## TDRD7 Tudor domain-containing protein 7 in Homo sapiens [Q8NHU6] (entries 1 to 195 of 391)

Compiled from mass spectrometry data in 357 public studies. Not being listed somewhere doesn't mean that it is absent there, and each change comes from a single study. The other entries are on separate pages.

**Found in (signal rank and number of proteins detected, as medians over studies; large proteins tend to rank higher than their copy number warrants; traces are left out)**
  THP-1 macrophages (Homo sapiens with Vaccinia virus); rank 530 of 7200 (1 study)
  THP-1 cells (Homo sapiens with Semliki Forest virus); rank 480 of 4900 (1 study)
  testis; rank 520 of 5700 (1 study)
  lens; rank 250 of 880 (2 studies, 250 to 260)
  OCI-Ly1 cells; rank 770 of 7900 (1 study)
  K029A cells; rank 780 of 6600 (1 study)
  SK-MEL-28 cells; rank 1000 of 11000 (1 study)
  ML-2 cells; rank 970 of 5800 (1 study)
  HFFF2 cells (Homo sapiens with Human betaherpesvirus 5); rank 1100 of 6800 (1 study)
  fibroblasts (Homo sapiens with Murine respirovirus); rank 1200 of 7300 (1 study)
  colon mucosa; rank 1000 of 4600 (2 studies, 89 to 1900)
  HFFF-TERT fibroblasts (Homo sapiens with Human betaherpesvirus 5); rank 1300 of 7000 (2 studies, 1200 to 1400)
  WM239A cells; rank 1400 of 7200 (1 study)
  HFFF-TERT fibroblasts (Homo sapiens with human cytomegalovirus); rank 1400 of 5800 (1 study)
  MEL202 R625G-DEG cells; rank 1700 of 7900 (1 study)
  fibroblasts (Homo sapiens with Human betaherpesvirus 5); rank 1600 of 6900 (1 study)
  LM2 cells; rank 1700 of 7400 (1 study)
  subcutaneous adipose tissue; rank 1300 of 3900 (2 studies, 1000 to 1500)
  RC-K8 cells; rank 1800 of 7800 (1 study)
  92-1 cells; rank 1100 of 2900 (1 study)
  THP-1 cells; rank 1600 of 5500 (14 studies, middle half 710 to 1700)
  cultured breast cell line; rank 1800 of 6900 (1 study)
  THP-1 macrophages; rank 1500 of 4900 (5 studies, 520 to 3000)
  mesangial cells; rank 1800 of 6800 (1 study)
  HFFF2 cells; rank 1800 of 6700 (1 study)
  A549 cells (Homo sapiens with Simian adenovirus Y25 with Severe acute respiratory syndrome coronavirus 2); rank 1800 of 6400 (1 study)
  HaCaT cells (Homo sapiens with Human alphaherpesvirus 1); rank 1700 of 5800 (1 study)
  skeletal muscle fibers; rank 1200 of 2800 (2 studies, 660 to 1800)
  fibroblasts (Homo sapiens with human cytomegalovirus); rank 2000 of 6600 (1 study)
  fibroblasts; rank 2000 of 7000 (2 studies, 1200 to 2800)
  HFFF-TERT fibroblasts; rank 2100 of 6900 (2 studies, 2000 to 2200)
  SK-MEL-239 cells; rank 1700 of 4700 (1 study)
  HFFF-TERT fibroblasts (Homo sapiens with Vaccinia virus); rank 2100 of 6900 (2 studies, 2000 to 2200)
  HFF-1 cells (Homo sapiens with Human betaherpesvirus 5); rank 1800 of 5100 (1 study)
  MNT-1 cells; rank 2000 of 5800 (2 studies, 1400 to 2600)
  low-grade serous ovarian cancer cells; rank 1600 of 3400 (1 study)
  SNU-387 cells; rank 2200 of 6300 (2 studies, 360 to 4100)
  MRC-5 cells; rank 2200 of 5900 (1 study)
  NT2-D1 cells; rank 2000 of 4800 (1 study)
  JeKo-1 cells; rank 2100 of 5500 (1 study)
  RKO cells; rank 2300 of 6500 (6 studies, 930 to 3900)
  BT-20 cells; rank 2600 of 8100 (1 study)
  OCI-AML3 cells; rank 1900 of 4500 (2 studies, 1800 to 2000)
  MDA-MB-468 cells; rank 2700 of 8800 (2 studies, 2300 to 3200)
  HMy2.C1R cells; rank 2600 of 7700 (1 study)
  NALM-6 cells; rank 2700 of 8100 (1 study)
  A549-ACE2 cells; rank 2000 of 4300 (1 study)
  placenta barrier model; rank 2500 of 7000 (1 study)
  blood neutrophils; rank 2100 of 5000 (1 study)
  ovarian clear cell carcinoma cells; rank 2300 of 6100 (1 study)
  HCCLM3 cells; rank 2300 of 5800 (1 study)
  HLE-B3 cells; rank 2100 of 4600 (1 study)
  A-498 cells; rank 2600 of 7400 (1 study)
  MRC-5 cells (Homo sapiens with Simian adenovirus Y25 with Severe acute respiratory syndrome coronavirus 2); rank 2400 of 5900 (1 study)
  kidney tubular epithelial cells; rank 3000 of 9200 (1 study)
  MOLM-13 cells; rank 2800 of 7600 (2 studies, 2100 to 3500)
  renal proximal tubular epithelial cells; rank 2800 of 7500 (1 study)
  mature monocyte-derived dendritic cells (Homo sapiens with human herpesvirus 1); rank 2000 of 3800 (1 study)
  OKF6/TERT1 cells; rank 2100 of 4100 (1 study)
  UPMM3 cells; rank 1800 of 3200 (1 study)
  LS1034 cells; rank 2900 of 7900 (1 study)
  renal proximal tubular epithelial cells (Homo sapiens with BK polyomavirus); rank 2900 of 7500 (1 study)
  GAMG cells; rank 2800 of 7000 (2 studies, 2100 to 3400)
  iPSC-derived macrophages; rank 2800 of 7200 (2 studies, 2200 to 3400)
  A549 cells (Homo sapiens with Influenza A virus); rank 2800 of 7100 (4 studies, 2400 to 3200)
  SKOV3-IP1 cells; rank 2700 of 6300 (1 study)
  mature monocyte-derived dendritic cells; rank 2100 of 3800 (1 study)
  bronchoalveolar lavage fluid; rank 2300 of 4600 (1 study)
  UPMD2 cells; rank 1900 of 3200 (1 study)
  COR-L24 cells; rank 3200 of 8500 (1 study)
  colon; rank 2300 of 4400 (1 study)
  MCF7 cells; rank 2900 of 6700 (10 studies, middle half 2500 to 3700)
  monocyte-derived mature dendritic cells (Homo sapiens with Human alphaherpesvirus 1); rank 2200 of 3900 (1 study)
  AML cells; rank 2800 of 6200 (2 studies, 2100 to 3400)
  Mono-Mac-6 cells; rank 2700 of 6000 (1 study)
  BT-549 cells; rank 3000 of 7200 (2 studies, 2100 to 3900)
  Caco-2 cells (Homo sapiens with Severe acute respiratory syndrome coronavirus 2); rank 2500 of 4900 (3 studies, 2500 to 2900)
  OCI-AML2 cells; rank 2600 of 5200 (2 studies, 2400 to 2800)
  monocyte-derived mature dendritic cells; rank 2300 of 3900 (1 study)
  intestinal organoid monolayers (Homo sapiens with microbial community); rank 3000 of 6300 (1 study)
  KM12 cells; rank 2500 of 4300 (1 study)
  MM.1S cells; rank 2900 of 5900 (3 studies, 1200 to 3800)
  SW1463 cells; rank 3600 of 8600 (1 study)
  EOL-1 cells; rank 3000 of 5900 (1 study)
  LS180 cells; rank 4000 of 11000 (1 study)
  MCF7 and T47D cells; rank 3400 of 7400 (1 study)
  A549-hACE2 cells (Homo sapiens with Severe acute respiratory syndrome coronavirus 2); rank 3200 of 6700 (1 study)
  2-cell embryo; rank 3100 of 6100 (1 study)
  HK-2 cells (Homo sapiens with Severe acute respiratory syndrome coronavirus 2); rank 2600 of 4300 (1 study)
  A549-hACE2 cells; rank 3200 of 6700 (1 study)
  iPSC-derived microglia; rank 3300 of 6700 (2 studies, 2300 to 4200)
  mesenchymal stem cells; rank 3300 of 6900 (2 studies, 3100 to 3600)
  ARPE-19 cells; rank 3700 of 8300 (1 study)
  KM12SM cells; rank 3300 of 6700 (1 study)
  Huh7 cells; rank 3700 of 8200 (5 studies, 2700 to 5100)
  urothelial cells (Homo sapiens with BK polyomavirus); rank 3500 of 7500 (1 study)
  osteoblasts; rank 3400 of 7100 (1 study)
  SIG-M5 cells; rank 3100 of 5800 (1 study)
  Huh7 cells (Homo sapiens with MERS coronavirus); rank 3400 of 6900 (1 study)
  urothelial cells; rank 3600 of 7500 (1 study)
  AGS cells; rank 3300 of 6400 (2 studies, 2000 to 4600)
  monocyte-derived macrophages; rank 3100 of 5700 (2 studies, 3000 to 3300)
  hTERT RPE-1 cells; rank 3700 of 7800 (2 studies, 2300 to 5000)
  Huh7 cells (Homo sapiens with Severe acute respiratory syndrome coronavirus 2); rank 3200 of 5900 (2 studies, 1700 to 4700)
  mature monocyte-derived dendritic cells (Homo sapiens with human herpesvirus 2); rank 2600 of 3800 (1 study)
  1321N1 cells; rank 4400 of 11000 (1 study)
  Calu-3 cells (Homo sapiens with Severe acute respiratory syndrome coronavirus 2); rank 3700 of 7400 (3 studies, 2300 to 4600)
  monocyte-derived mature dendritic cells (Homo sapiens with Human alphaherpesvirus 2); rank 2700 of 3900 (1 study)
  DAOY cells; rank 3600 of 7000 (1 study)
  HepG2 cells; rank 3800 of 7800 (9 studies, middle half 3200 to 4800)
  Panc 10.05 cells; rank 3200 of 5500 (1 study)
  NCI-H660 cells; rank 4200 of 9500 (1 study)
  KBM-7 cells; rank 3700 of 7500 (1 study)
  PL-21 cells; rank 3300 of 5700 (1 study)
  Caco-2 cells; rank 3300 of 6000 (4 studies, 2600 to 3600)
  skin fibroblasts; rank 3100 of 5100 (4 studies, 1800 to 5700)
  blood platelets; rank 2800 of 4100 (1 study)
  ovarian tumor; rank 3700 of 7300 (3 studies, 2200 to 4600)
  anterior lens capsule; rank 3200 of 5500 (1 study)
  cancer cell lines; rank 3600 of 6900 (2 studies)
  K562 cells; rank 3900 of 8100 (5 studies, 2900 to 5600)
  KM12C cells; rank 3600 of 6800 (1 study)
  A549 cells (Homo sapiens with Influenza B virus); rank 3200 of 5300 (1 study)
  CD34+ hematopoietic stem/progenitor cells; rank 3700 of 7000 (1 study)
  T24 cells; rank 3900 of 7700 (2 studies, 2700 to 5100)
  HPAC cells; rank 3500 of 6100 (1 study)
  SH-SY5Y cells; rank 4300 of 9400 (3 studies, 3500 to 4700)
  head and neck squamous cell carcinoma tumor; rank 4300 of 9200 (1 study)
  colon cancer cells; rank 3500 of 6100 (1 study)
  KM12L4a cells; rank 3300 of 5600 (1 study)
  1BR3-hTERT cells; rank 3800 of 7400 (1 study)
  cancer-associated fibroblasts; rank 3700 of 6700 (2 studies, 3600 to 3800)
  A549 cells; rank 3800 of 6900 (15 studies, middle half 2700 to 4100)
  HCT116 cells; rank 3900 of 7300 (6 studies, 3200 to 4100)
  SW480 cells; rank 4100 of 8000 (2 studies, 3800 to 4400)
  glioma stem cells; rank 4200 of 8500 (2 studies, 3800 to 4600)
  dermal fibroblasts; rank 3700 of 6400 (3 studies, 3500 to 5700)
  LX-2 cells; rank 3900 of 7300 (2 studies, 3100 to 4700)
  melanoma; rank 4000 of 7400 (2 studies, 3500 to 4400)
  SNU-C5 cells (Homo sapiens with Escherichia coli); rank 4400 of 9100 (1 study)
  germinal vesicle oocytes; rank 3600 of 6000 (1 study)
  lung; rank 4300 of 8800 (3 studies, 680 to 5000)
  SK-MEL-2 cells; rank 3800 of 6600 (1 study)
  MV4-11 cells; rank 4000 of 7400 (3 studies, 3600 to 5000)
  MM6 cells; rank 3600 of 5900 (1 study)
  iPSC-derived astrocytes (Homo sapiens with JC polyomavirus); rank 4100 of 7600 (1 study)
  NCI-H929 cells; rank 4400 of 8500 (1 study)
  HEK293 cells; rank 4100 of 7500 (17 studies, middle half 3500 to 4700)
  bone marrow mesenchymal stem cells; rank 4000 of 7100 (1 study)
  HEK293T cells; rank 4100 of 7600 (13 studies, middle half 3300 to 5100)
  AsPC-1 cells; rank 3900 of 6700 (1 study)
  MDA-MB-231 cells; rank 3900 of 6500 (12 studies, middle half 2700 to 4400)
  SNU-C5 cells; rank 4300 of 8000 (1 study)
  D283 Med cells; rank 4700 of 9600 (1 study)
  SUM159PT cells; rank 4100 of 7200 (1 study)
  endothelial colony forming cells; rank 4400 of 8300 (1 study)
  HT-29 cells; rank 4600 of 9100 (3 studies, 3100 to 5100)
  Merkel cell carcinoma xenograft tumor (Homo sapiens with Mus musculus); rank 5000 of 11000 (1 study)
  heart left ventricle; rank 4000 of 6800 (2 studies, 2700 to 5300)
  pleura; rank 3600 of 5500 (1 study)
  giant cell tumor of bone cells; rank 4100 of 7000 (1 study)
  Calu-3 cells; rank 4200 of 7400 (2 studies, 3800 to 4600)
  GP2d cells; rank 3800 of 6200 (1 study)
  HUVEC; rank 3900 of 6300 (4 studies, 2900 to 6000)
  OCI-AML5 cells; rank 3800 of 5900 (1 study)
  SD-1 cells; rank 3700 of 5700 (1 study)
  HT-1080 cells; rank 4600 of 8500 (2 studies, 3600 to 5600)
  foreskin fibroblasts; rank 4300 of 7200 (1 study)
  organotypic epidermis; rank 4100 of 6700 (1 study)
  U1 cells (Homo sapiens with Human immunodeficiency virus 1); rank 4000 of 6400 (1 study)
  colorectal cancer organoids; rank 4000 of 6200 (1 study)
  A375 cells; rank 4300 of 7500 (2 studies, 4100 to 4600)
  peripheral blood mononuclear cells; rank 3900 of 5900 (1 study)
  peripheral blood leukemia cells; rank 3800 of 5800 (1 study)
  embryoid bodies; rank 4800 of 9000 (1 study)
  TIG-3 cells; rank 4100 of 6700 (1 study)
  DU145 cells; rank 4000 of 6200 (2 studies, 3900 to 4100)
  U937 cells; rank 4200 of 6800 (2 studies, 4000 to 4400)
  Hs 578T cells; rank 3800 of 5500 (1 study)
  Huh7 cells (Homo sapiens with SARS coronavirus); rank 4100 of 6500 (1 study)
  SK-BR-3 cells; rank 3800 of 5600 (1 study)
  HEK293 Flp-In cells; rank 4700 of 8400 (1 study)
  HL-60 cells; rank 3900 of 5800 (2 studies, 3800 to 4000)
  HFF-1 cells; rank 4400 of 7200 (2 studies, 3400 to 5300)
  cervical squamous cell carcinoma cells; rank 4100 of 6300 (1 study)
  T47D cells; rank 4300 of 6900 (1 study)
  PLB-985 cells; rank 4000 of 5900 (1 study)
  PANC-1 cells; rank 4800 of 8400 (1 study)
  T-ALL cells; rank 4500 of 7500 (1 study)
  Jurkat cells; rank 4600 of 7600 (4 studies, 2700 to 5700)
  lentoid bodies; rank 4900 of 8700 (1 study)
  293T cells (Homo sapiens with Severe acute respiratory syndrome coronavirus 2); rank 4600 of 7600 (1 study)
  umbilical vein endothelial cells; rank 4300 of 6700 (1 study)
  colorectal tumor; rank 5300 of 10000 (1 study)
  esophagus; rank 4100 of 5900 (2 studies)